Title: atpD (ATP synthase subunit beta), Pseudomonas putida

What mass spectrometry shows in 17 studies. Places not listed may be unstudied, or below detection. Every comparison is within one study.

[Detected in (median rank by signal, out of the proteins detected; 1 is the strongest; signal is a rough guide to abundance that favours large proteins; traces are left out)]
cultured cells | no. 7 of 2000 (17 studies, middle half 5 to 13)

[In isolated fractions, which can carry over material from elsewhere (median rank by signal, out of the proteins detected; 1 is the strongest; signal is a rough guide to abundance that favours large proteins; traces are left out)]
cultured cells, culture medium | no. 74 of 470 (1 study)

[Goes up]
CRISPRi PP_0368+PP_0528+PP_0812 vs control strain, in Pseudomonas putida KT2440 CRISPRi strains engineered for isoprenol production: 1.7x (n=3)

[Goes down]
30 mM NaF vs no NaF in PP_3125 deletion, in Pseudomonas putida KT2440 cells in early exponential growth: 1.6x (n=3)